SHL2 – Probable RNA-dependent RNA polymerase SHL2 in Oryza sativa

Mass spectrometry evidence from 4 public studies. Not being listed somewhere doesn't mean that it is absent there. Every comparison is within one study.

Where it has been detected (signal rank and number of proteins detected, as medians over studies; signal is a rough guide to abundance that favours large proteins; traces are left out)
- cultured cells [no. 1100 of 1900 (1 study)]
- leaf (Oryza sativa with Magnaporthe oryzae) [no. 1600 of 2300 (1 study)]
- leaf [no. 3600 of 7000 (2 studies, 3400 to 3800)]

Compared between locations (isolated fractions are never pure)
- Oryza sativa | seed vs leaf | 2.3-fold lower (n=3)